Title: Pentaxin (CRP), Canis lupus

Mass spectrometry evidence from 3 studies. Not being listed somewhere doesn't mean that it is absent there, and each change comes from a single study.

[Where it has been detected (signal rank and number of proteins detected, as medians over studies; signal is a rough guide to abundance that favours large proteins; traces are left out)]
• bone  rank 69 of 110 (1 study)
• cerebrospinal fluid  rank 400 of 1000 (1 study)

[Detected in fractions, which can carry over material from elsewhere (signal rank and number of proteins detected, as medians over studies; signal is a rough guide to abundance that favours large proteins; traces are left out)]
• blood serum, depleted of abundant proteins  rank 99 of 370 (1 study)
• cerebrospinal fluid, extracellular vesicles  rank 250 of 1300 (1 study)
• cerebrospinal fluid, depleted of abundant proteins  rank 240 of 1100 (1 study)

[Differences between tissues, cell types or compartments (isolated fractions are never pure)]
• SEC fraction 3 (EV-enriched) vs intact CSF — pooled cerebrospinal fluid from dogs — 6.1× higher (n=3)